# Brown adipose tissue proteins in LAMP2A-deficient versus wild-type mice at room temperature

Interscapular brown adipose tissue was compared between mice lacking LAMP2A and wild-type mice, all kept at room temperature. LAMP2A is the lysosomal membrane receptor that limits the rate of chaperone-mediated autophagy, a selective pathway in which cytosolic proteins carrying a KFERQ-like motif are delivered one by one into lysosomes for degradation. Blocking this pathway in brown fat is expected to let some of its substrates accumulate.

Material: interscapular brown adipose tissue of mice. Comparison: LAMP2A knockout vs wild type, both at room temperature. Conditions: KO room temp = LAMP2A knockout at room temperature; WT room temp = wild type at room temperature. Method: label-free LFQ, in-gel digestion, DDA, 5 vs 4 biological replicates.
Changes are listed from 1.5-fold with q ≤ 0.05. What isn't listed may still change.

Of 1939 proteins tested, 3 were higher and 1 lower in “KO room temp” than in “WT room temp”.

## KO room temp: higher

| Gene | Protein id | Protein name | Factor | Same direction in |
| --- | --- | --- | --- | --- |
| Mpst | Q99J99 | 3-mercaptopyruvate sulfurtransferase | 2.7x | 5/5 |
| Cox6a1 | P43024 | Cytochrome c oxidase subunit 6A1, mitochondrial | 2.3x | 5/5 |

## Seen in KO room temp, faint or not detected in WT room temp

| Gene name | Protein id | Name | Replicates detected |
| --- | --- | --- | --- |
| Hebp1 | Q9R257 | Heme-binding protein 1 | 5/5 |

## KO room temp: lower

| Gene | Protein id | Name | Factor | Same direction in |
| --- | --- | --- | --- | --- |
| Ttc38 | A3KMP2 | Tetratricopeptide repeat protein 38 | 3.6x | 5/5 |

Very few proteins differ between the genotypes at room temperature. Those that rise include the cytochrome c oxidase subunit COX6A1, the sulfurtransferase MPST and heme-binding protein 1, the last of which was detected only in the LAMP2A-deficient tissue. The Lamp2 gene also encodes other splice forms that mass spectrometry largely cannot tell apart, so the overall Lamp2 signal falls less than a loss of LAMP2A alone would suggest.